Escherichia coli fabZ 3-hydroxyacyl-[acyl-carrier-protein] dehydratase FabZ [P0A6Q6]

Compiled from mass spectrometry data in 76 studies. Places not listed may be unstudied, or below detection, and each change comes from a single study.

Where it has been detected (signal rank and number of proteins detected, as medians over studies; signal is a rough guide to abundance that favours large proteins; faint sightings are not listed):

  cultured cells (Escherichia coli with Escherichia phage hildybeyeler); no. 220 of 2400 (1 study)
  cultured cells (Escherichia coli with Escherichia virus T7); no. 240 of 2700 (1 study)
  adhered cells; no. 240 of 1000 (1 study)
  cultured cells; no. 340 of 1600 (64 studies, middle half 240 to 510)
  biofilm; no. 450 of 2100 (2 studies, 440 to 450)
  cultured cells (Escherichia coli with Eggerthella lenta); no. 370 of 1300 (1 study)
  cultured cells (Escherichia coli with Piromyces finnis); no. 430 of 1600 (1 study)

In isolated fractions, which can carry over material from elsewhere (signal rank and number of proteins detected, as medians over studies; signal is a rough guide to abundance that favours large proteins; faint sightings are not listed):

  cultured cells, protein aggregates; no. 24 of 2400 (1 study)
  cultured cells, insoluble fraction; no. 140 of 1900 (3 studies, 20 to 190)
  cultured cells, Tris/SDS-soluble fraction; no. 120 of 650 (1 study)
  cultured cells, membrane vesicles, gradient fraction 11; no. 220 of 1900 (1 study)
  cultured cells, membrane vesicles, gradient fraction 2; no. 150 of 760 (1 study)
  cultured cells, membrane vesicles, gradient fraction 10; no. 230 of 1100 (1 study)
  cultured cells, 30S ribosomal particles; no. 230 of 1000 (1 study)
  cultured cells, soluble high molecular weight fraction; no. 320 of 1800 (1 study)
  cultured cells, inclusion bodies; no. 260 of 1100 (1 study)
  cultured cells, membrane vesicles; no. 320 of 1500 (1 study)
  cultured cells, 20S particles; no. 280 of 1100 (1 study)
  cultured cells, 40S particles; no. 280 of 1000 (1 study)
  cultured cells, membrane vesicles, gradient fraction 8; no. 440 of 2000 (1 study)
  cultured cells, membrane vesicles, gradient fraction 3; no. 450 of 1600 (1 study)
  cultured cells, membranes; no. 540 of 2000 (1 study)
  cultured cells, membrane vesicles, gradient fraction 7; no. 590 of 2000 (1 study)

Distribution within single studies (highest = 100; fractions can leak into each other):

  fractions of cultured cells: membrane vesicles, gradient fraction 11 100, membrane vesicles, gradient fraction 2 94, membrane vesicles, gradient fraction 10 69, membrane vesicles 66, down to membrane vesicles, gradient fraction 5 31
  fractions of cultured cells: Tris/SDS-soluble fraction 100

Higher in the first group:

  Escherichia coli MG1655 cultures grown to mid-log phase; rpoB H526Y mutant vs wild type: 1.5-fold (n=3)
  Escherichia coli K-12 MG1655 cells grown in Gutnick minimal medium and nitrogen-starved for 24 h; hfq deletion vs wild type: 1.4-fold (n=3)
  Escherichia coli K-12 MG1655 cultures; 5x rnpA49 amplification vs rnpA49 parent, both at 40 C: 1.5-fold (n=2)
  engineered formatotrophic Escherichia coli K4 strains carrying the mevalonate pathway plasmid; evolved K4Me1 vs K4e parental strain, during mevalonate production: 1.8-fold (n=4)
  engineered formatotrophic Escherichia coli K4 strains carrying the mevalonate pathway plasmid; evolved K4Me2 vs K4e parental strain, during mevalonate production: 1.9-fold (n=4)
  human SNU-C5 colorectal cancer cells; EPEC-0 infection (2 h) vs uninfected: 6.3-fold (n=2)
  human SNU-C5 colorectal cancer cells; EPEC-1 infection (2 h) vs uninfected: 30-fold (n=2)
  human SNU-C5 colorectal cancer cells; EPEC-2 infection (2 h) vs uninfected: 23-fold (n=2)
  human SNU-C5 colorectal cancer cells; EPEC-1 TirAA infection (2 h) vs uninfected: 35-fold (n=2)

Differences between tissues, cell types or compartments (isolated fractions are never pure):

  Escherichia coli K-12 MG1655 cells grown in LB to early stationary phase; Tris/SDS-soluble fraction vs Tris-soluble fraction: quantified only in SDS-soluble (n=3)